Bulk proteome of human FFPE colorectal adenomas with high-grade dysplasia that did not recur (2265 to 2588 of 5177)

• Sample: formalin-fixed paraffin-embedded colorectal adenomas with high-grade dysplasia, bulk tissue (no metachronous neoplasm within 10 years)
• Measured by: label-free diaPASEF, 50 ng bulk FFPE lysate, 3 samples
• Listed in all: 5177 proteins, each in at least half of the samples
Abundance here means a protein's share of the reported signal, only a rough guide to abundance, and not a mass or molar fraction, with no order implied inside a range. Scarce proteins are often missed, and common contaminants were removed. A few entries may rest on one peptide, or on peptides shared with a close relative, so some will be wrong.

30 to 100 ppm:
• AAMDC (Mth938 domain-containing protein)
• ABCB7 (Iron-sulfur clusters transporter ABCB7, mitochondrial)
• ABCD3 (ATP-binding cassette sub-family D member 3)
• ABHD16A (Phosphatidylserine lipase ABHD16A)
• ACSS1 (Acetyl-coenzyme A synthetase 2-like, mitochondrial)
• AGL (Glycogen debranching enzyme)
• AGRN (Agrin)
• ANK1 (Ankyrin-1)
• ANKRD36C (Ankyrin repeat domain-containing protein 36C)
• AOC1 (Diamine oxidase [copper-containing])
• AP2A2 (AP-2 complex subunit alpha-2)
• APPL1 (DCC-interacting protein 13-alpha)
• APPL2 (DCC-interacting protein 13-beta)
• ARFGAP3 (ADP-ribosylation factor GTPase-activating protein 3)
• ARHGAP8 (Rho GTPase-activating protein 8)
• ARHGEF15 (Rho guanine nucleotide exchange factor 15)
• ARL2 (ADP-ribosylation factor-like protein 2)
• ASCC2 (Activating signal cointegrator 1 complex subunit 2)
• ASPSCR1 (Tether containing UBX domain for GLUT4)
• ATAD1 (Outer mitochondrial transmembrane helix translocase)
• ATP2B1 (Plasma membrane calcium-transporting ATPase 1)
• ATP6V0A1 (V-type proton ATPase 116 kDa subunit a 1)
• ATP6V1D (V-type proton ATPase subunit D)
• ATP9A (Probable phospholipid-transporting ATPase IIA)
• AUP1 (Lipid droplet-regulating VLDL assembly factor AUP1)
• BID (BH3-interacting domain death agonist)
• BLOC1S2 (Biogenesis of lysosome-related organelles complex 1 subunit 2)
• BTBD7 (BTB/POZ domain-containing protein 7)
• C11orf68 (UPF0696 protein C11orf68)
• CACNA1D (Voltage-dependent L-type calcium channel subunit alpha)
• CAPN5 (Calpain-5)
• CCDC12 (Coiled-coil domain containing 12)
• CCNC (Cyclin-C)
• CDC40 (Pre-mRNA-processing factor 17)
• CDIPT (CDP-diacylglycerol--inositol 3-phosphatidyltransferase)
• CDK11A (Cyclin-dependent kinase 11A)
• CEACAM7 (Cell adhesion molecule CEACAM7)
• CELF2 (CUGBP Elav-like family member 2)
• CENPV (Centromere protein V)
• CEP250 (Centrosome-associated protein CEP250)
• CFDP1 (Craniofacial development protein 1)
• CHP1 (Calcineurin B homologous protein 1)
• CHTOP (Chromatin target of PRMT1 protein)
• CKAP5 (Cytoskeleton-associated protein 5)
• CNOT1 (CCR4-NOT transcription complex subunit 1)
• COG1 (Conserved oligomeric Golgi complex subunit 1)
• COG5 (Conserved oligomeric Golgi complex subunit 5)
• COL2A1 (Collagen alpha-1(II) chain)
• COPS4 (COP9 signalosome complex subunit 4)
• COQ5 (2-methoxy-6-polyprenyl-1,4-benzoquinol methylase, mitochondrial)
• COQ7 (NADPH-dependent 3-demethoxyubiquinone 3-hydroxylase, mitochondrial)
• COX7A2L (Cytochrome c oxidase subunit 7A2-like, mitochondrial)
• CPSF3 (Cleavage and polyadenylation specificity factor subunit 3)
• CSNK1A1 (non-specific serine/threonine protein kinase)
• CTNNBL1 (Beta-catenin-like protein 1)
• CUL3 (Cullin-3)
• CYP51A1 (Lanosterol 14-alpha demethylase)
• CYTH4 (Cytohesin-4)
• DDI2 (Protein DDI1 homolog 2)
• DDX19B (RNA helicase)
• DERPC (Decreased expression in renal and prostate cancer protein)
• DHCR24 (Delta(24)-sterol reductase)
• DHODH (Dihydroorotate dehydrogenase (quinone), mitochondrial)
• DHX30 (ATP-dependent RNA helicase DHX30)
• DHX36 (ATP-dependent DNA/RNA helicase DHX36)
• DNAJA1 (DnaJ homolog subfamily A member 1)
• DNAJB2 (DnaJ homolog subfamily B member 2)
• DOP1B (Protein DOP1B)
• EEF1E1 (Eukaryotic translation elongation factor 1 epsilon-1)
• EFL1 (Elongation factor-like GTPase 1)
• EIF2A (Eukaryotic translation initiation factor 2A)
• ELF1 (ETS-related transcription factor Elf-1)
• ELOC (Elongin-C)
• ELP3 (Elongator complex protein 3)
• ENDOD1 (Endonuclease domain-containing 1 protein)
• ENY2 (Transcription and mRNA export factor ENY2)
• EPB41 (Protein 4.1)
• EPHA2 (Ephrin type-A receptor 2)
• EPN1 (Epsin-1)
• EVPL (Envoplakin)
• EXOSC2 (Exosome complex component RRP4)
• EXOSC8 (Exosome complex component RRP43)
• FAM162A (Protein FAM162A)
• FBLN1 (Fibulin-1)
• FHIP2A (FHF complex subunit HOOK interacting protein 2A)
• FIS1 (Mitochondrial fission 1 protein)
• FTSJ3 (pre-rRNA 2'-O-ribose RNA methyltransferase FTSJ3)
• GCLC (Glutamate--cysteine ligase catalytic subunit)
• GGCT (Gamma-glutamylcyclotransferase)
• GNE (Bifunctional UDP-N-acetylglucosamine 2-epimerase/N-acetylmannosamine kinase)
• GNPDA1 (Glucosamine-6-phosphate isomerase)
• GNS (N-acetylglucosamine-6-sulfatase)
• GOLGA2 (Golgin subfamily A member 2)
• GOLGA3 (Golgin subfamily A member 3)
• GOLIM4 (Golgi integral membrane protein 4)
• GOLPH3 (Golgi phosphoprotein 3)
• GOPC (Golgi-associated PDZ and coiled-coil motif-containing protein)
• GPHN (Gephyrin)
• GPRC5A (Retinoic acid-induced protein 3)
• GTPBP1 (GTP-binding protein 1)
• GYG1 (Glycogenin-1)
• HAGH (Hydroxyacylglutathione hydrolase, mitochondrial)
• HCLS1 (Hematopoietic lineage cell-specific protein)
• HID1 (Protein HID1)
• HNRNPLL (Heterogeneous nuclear ribonucleoprotein L-like)
• HS1BP3 (HCLS1-binding protein 3)
• HSD11B2 (11-beta-hydroxysteroid dehydrogenase type 2)
• HSPA14 (Heat shock 70 kDa protein 14)
• ICE1 (Little elongation complex subunit 1)
• IGLV6-57 (Immunoglobulin lambda variable 6-57)
• IL16 (Pro-interleukin-16)
• IL18 (Interleukin-18)
• IPO5 (Importin-5)
• IPO9 (Importin-9)
• IRF2BP1 (Interferon regulatory factor 2-binding protein 1)
• ITIH1 (Inter-alpha-trypsin inhibitor heavy chain H1)
• KAT8 (Histone acetyltransferase KAT8)
• KBTBD11 (Kelch repeat and BTB domain-containing protein 11)
• KIF21A (Kinesin-like protein KIF21A)
• KPNA1 (Importin subunit alpha-5)
• KRR1 (KRR1 small subunit processome component homolog)
• L2HGDH (L-2-hydroxyglutarate dehydrogenase, mitochondrial)
• LACTB2 (Endoribonuclease LACTB2)
• LIG3 (DNA ligase 3)
• LPCAT2 (Lysophosphatidylcholine acyltransferase 2)
• LRPAP1 (Alpha-2-macroglobulin receptor-associated protein)
• LRRC1 (Leucine-rich repeat-containing protein 1)
• LSM2 (U6 snRNA-associated Sm-like protein LSm2)
• LSS (Lanosterol synthase)
• M0R2C6 (serine--tRNA ligase)
• MAP1S (Microtubule-associated protein 1S)
• MAP4K3 (Mitogen-activated protein kinase kinase kinase kinase 3)
• MAPK8IP3 (C-Jun-amino-terminal kinase-interacting protein 3)
• MEMO1 (Protein MEMO1)
• MEPCE (7SK snRNA methylphosphate capping enzyme)
• MESD (LRP chaperone MESD)
• METAP1 (Methionine aminopeptidase 1)
• MGST1 (Microsomal glutathione S-transferase 1)
• MIA3 (Transport and Golgi organization protein 1 homolog)
• MICAL1 ([F-actin]-monooxygenase MICAL1)
• MIPEP (Mitochondrial intermediate peptidase)
• MKI67 (Proliferation marker protein Ki-67)
• MMP9 (Matrix metalloproteinase-9)
• MRE11 (Double-strand break repair protein MRE11)
• MRPL1 (Large ribosomal subunit protein uL1m)
• MRPL10 (Large ribosomal subunit protein uL10m)
• MRPL11 (Large ribosomal subunit protein uL11m)
• MRPL15 (Large ribosomal subunit protein uL15m)
• MRPL23 (Large ribosomal subunit protein uL23m)
• MRPL3 (Large ribosomal subunit protein uL3m)
• MRPL34 (Large ribosomal subunit protein bL34m)
• MRPL39 (Large ribosomal subunit protein mL39)
• MRPL4 (Large ribosomal subunit protein uL4m)
• MRPL41 (Large ribosomal subunit protein mL41)
• MRPL45 (Large ribosomal subunit protein mL45)
• MRPL49 (Large ribosomal subunit protein mL49)
• MRPS15 (Small ribosomal subunit protein uS15m)
• MRPS25 (Small ribosomal subunit protein mS25)
• MSRB2 (Methionine-R-sulfoxide reductase B2, mitochondrial)
• MUC12 (Mucin-12)
• MVD (Diphosphomevalonate decarboxylase)
• MYO1E (Unconventional myosin-Ie)
• MYO5B (Unconventional myosin-Vb)
• NADSYN1 (Glutamine-dependent NAD(+) synthetase)
• NAXD (ATP-dependent (S)-NAD(P)H-hydrate dehydratase)
• NBEAL1 (Neurobeachin-like protein 1)
• NBN (Nibrin)
• NCEH1 (Neutral cholesterol ester hydrolase 1)
• NCKAP1 (Nck-associated protein 1)
• NDUFA12 (NADH dehydrogenase [ubiquinone] 1 alpha subcomplex subunit 12)
• NDUFC2 (NADH dehydrogenase [ubiquinone] 1 subunit C2)
• NECAP2 (Adaptin ear-binding coat-associated protein 2)
• NELFB (Negative elongation factor B)
• NLGN2 (Neuroligin-2)
• NMT1 (Glycylpeptide N-tetradecanoyltransferase 1)
• NOB1 (RNA-binding protein NOB1)
• NOLC1 (Nucleolar and coiled-body phosphoprotein 1)
• NPLOC4 (Nuclear protein localization protein 4 homolog)
• NSDHL (Sterol-4-alpha-carboxylate 3-dehydrogenase, decarboxylating)
• NUMB (Protein numb homolog)
• NUP133 (Nuclear pore complex protein Nup133)
• NUP153 (Nuclear pore complex protein Nup153)
• NUP210 (Nuclear pore membrane glycoprotein 210)
• NUP214 (Nuclear pore complex protein Nup214)
• OARD1 (ADP-ribose glycohydrolase OARD1)
• OAT (Ornithine aminotransferase, mitochondrial)
• OCLN (Occludin)
• OPLAH (5-oxoprolinase)
• OTULINL (Inactive ubiquitin thioesterase OTULINL)
• PAPSS1 (Bifunctional 3'-phosphoadenosine 5'-phosphosulfate synthase 1)
• PARP4 (Protein mono-ADP-ribosyltransferase PARP4)
• PARP9 (Protein mono-ADP-ribosyltransferase PARP9)
• PBRM1 (Protein polybromo-1)
• PDF (Peptide deformylase, mitochondrial)
• PDK3 ([Pyruvate dehydrogenase (acetyl-transferring)] kinase isozyme 3, mitochondrial)
• PDXP (Chronophin)
• PEPD (Xaa-Pro dipeptidase)
• PFDN1 (Prefoldin subunit 1)
• PHLDB1 (Pleckstrin homology-like domain family B member 1)
• PIGS (GPI-anchor transamidase component PIGS)
• PITHD1 (PITH domain-containing protein 1)
• PITRM1 (Presequence protease, mitochondrial)
• PKN2 (Serine/threonine-protein kinase N2)
• PLD3 (5'-3' exonuclease PLD3)
• PLEKHA5 (Pleckstrin homology domain-containing family A member 5)
• PLEKHG5 (Pleckstrin homology domain-containing family G member 5)
• PMVK (Phosphomevalonate kinase)
• PNKP (Polynucleotide kinase 3'-phosphatase)
• POSTN (Periostin)
• POTEKP (Putative beta-actin-like protein 3)
• PPID (Peptidyl-prolyl cis-trans isomerase D)
• PPOX (Protoporphyrinogen oxidase)
• PPP1CC (Serine/threonine-protein phosphatase PP1-gamma catalytic subunit)
• PPT1 (Palmitoyl-protein thioesterase 1)
• PRKRA (Interferon-inducible double-stranded RNA-dependent protein kinase activator A)
• PRPS2 (Ribose-phosphate pyrophosphokinase 2)
• PRRC2A (Protein PRRC2A)
• PRTN3 (Myeloblastin)
• PSMG1 (Proteasome assembly chaperone 1)
• PTER (N-acetyltaurine hydrolase)
• PTK7 (Inactive tyrosine-protein kinase 7)
• PTP4A2 (Protein tyrosine phosphatase type IVA 2)
• PTPN23 (Tyrosine-protein phosphatase non-receptor type 23)
• PTRHD1 (Putative peptidyl-tRNA hydrolase PTRHD1)
• PUDP (Pseudouridine-5'-phosphatase)
• PUS7 (Pseudouridylate synthase 7 homolog)
• PYM1 (Partner of Y14 and mago)
• RAB8A (Ras-related protein Rab-8A)
• RAD21 (Double-strand-break repair protein rad21 homolog)
• RASSF4 (Ras association domain family member 4)
• RBX1 (E3 ubiquitin-protein ligase RBX1)
• RELA (Transcription factor p65)
• RETREG3 (Reticulophagy regulator 3)
• REXO2 (Oligoribonuclease, mitochondrial)
• RNASET2 (Ribonuclease T2)
• RNF213 (E3 ubiquitin-protein ligase RNF213)
• RPL30 (Large ribosomal subunit protein eL30)
• RPS17 (Small ribosomal subunit protein eS17)
• RPS6KA4 (non-specific serine/threonine protein kinase)
• RRS1 (Ribosome biogenesis regulatory protein homolog)
• RSRC2 (Arginine/serine-rich coiled-coil protein 2)
• RSU1 (Ras suppressor protein 1)
• RUFY1 (RUN and FYVE domain-containing protein 1)
• SART1 (U4/U6.U5 tri-snRNP-associated protein 1)
• SATB2 (DNA-binding protein SATB2)
• SCIN (Scinderin)
• SELENOF
• SELENOH (Selenoprotein H)
• SERPINA1
• SF3B5 (Splicing factor 3B subunit 5)
• SIAE (Sialate O-acetylesterase)
• SIGIRR (Single Ig IL-1-related receptor)
• SIRT5 (NAD-dependent protein deacylase sirtuin-5, mitochondrial)
• SLC12A7 (Solute carrier family 12 member 7)
• SLC25A46 (Mitochondrial outer membrane protein SLC25A46)
• SLC2A10 (Solute carrier family 2, facilitated glucose transporter member 10)
• SLC39A11 (Zinc transporter ZIP11)
• SLC44A2 (Choline transporter-like protein 2)
• SLC67A1 (Solute carrier family 67 member A1)
• SNRPB2 (U2 small nuclear ribonucleoprotein B'')
• SNTB1 (Beta-1-syntrophin)
• SNX1 (Sorting nexin-1)
• SNX9 (Sorting nexin-9)
• SORBS1 (Sorbin and SH3 domain-containing protein 1)
• SORBS2 (Sorbin and SH3 domain-containing protein 2)
• SPCS1 (Signal peptidase complex subunit 1)
• SPG11 (Spatacsin)
• SRP72 (Signal recognition particle subunit SRP72)
• SRPK1 (SRSF protein kinase 1)
• SRRM1 (Serine/arginine repetitive matrix protein 1)
• SRSF11 (Serine/arginine-rich splicing factor 11)
• STAT6 (Signal transducer and activator of transcription 6)
• STK38 (Serine/threonine-protein kinase 38)
• STRN (Striatin)
• STUB1 (E3 ubiquitin-protein ligase CHIP)
• STX8 (Syntaxin-8)
• SYNE2 (Nesprin-2)
• SYNJ2BP-COX16
• TAOK3 (Serine/threonine-protein kinase TAO3)
• THBS1 (Thrombospondin-1)
• THY1 (Thy-1 membrane glycoprotein)
• THYN1 (Thymocyte nuclear protein 1)
• TIMM8B (Mitochondrial import inner membrane translocase subunit Tim8 B)
• TMED5 (Transmembrane emp24 domain-containing protein 5)
• TMEM123 (Porimin)
• TMEM30B (Cell cycle control protein 50B)
• TMF1 (TATA element modulatory factor)
• TMX4 (Thioredoxin-related transmembrane protein 4)
• TNPO1 (Transportin-1)
• TOLLIP (Toll-interacting protein)
• TOM1 (Target of Myb1 membrane trafficking protein)
• TOMM34 (Mitochondrial import receptor subunit TOM34)
• TOR1AIP1 (Torsin-1A-interacting protein 1)
• TP53I11 (Tumor protein p53-inducible protein 11)
• TP53I3 (Quinone oxidoreductase PIG3)
• TRA2B (Transformer-2 protein homolog beta)
• TRIP10 (Cdc42-interacting protein 4)
• TRMT2B (tRNA (uracil-5-)-methyltransferase homolog B)
• TRNT1 (CCA tRNA nucleotidyltransferase 1, mitochondrial)
• TUBB4A (Tubulin beta-4A chain)
• TWF2 (Twinfilin-2)
• TXNIP (Thioredoxin-interacting protein)
• UBA3 (NEDD8-activating enzyme E1 catalytic subunit)
• UBLCP1 (Ubiquitin-like domain-containing CTD phosphatase 1)
• UBXN6 (UBX domain-containing protein 6)
• UHRF2 (E3 ubiquitin-protein ligase UHRF2)
• UNC13B (Unc-13 homolog B)
• UNC45A (Protein unc-45 homolog A)
• UROD (Uroporphyrinogen decarboxylase)
• USP10 (Ubiquitin carboxyl-terminal hydrolase 10)
• USP53 (Ubiquitin carboxyl-terminal hydrolase 53)
• USP9X (Ubiquitin carboxyl-terminal hydrolase 9X)
• VPS13C (Intermembrane lipid transfer protein VPS13C)
• VPS13D (Intermembrane lipid transfer protein VPS13D)
• VPS16 (Vacuolar protein sorting-associated protein 16 homolog)
• VPS51 (Vacuolar protein sorting-associated protein 51 homolog)
• WARS1 (Tryptophan--tRNA ligase, cytoplasmic)
• WDR12 (Ribosome biogenesis protein WDR12)
• WDR43 (WD repeat-containing protein 43)
• WNK1 (Serine/threonine-protein kinase WNK1)
• WNK4 (Serine/threonine-protein kinase WNK4)
• YAP1 (Transcriptional coactivator YAP1)
• YKT6 (Synaptobrevin homolog YKT6)
• ZNF451 (E3 SUMO-protein ligase ZNF451)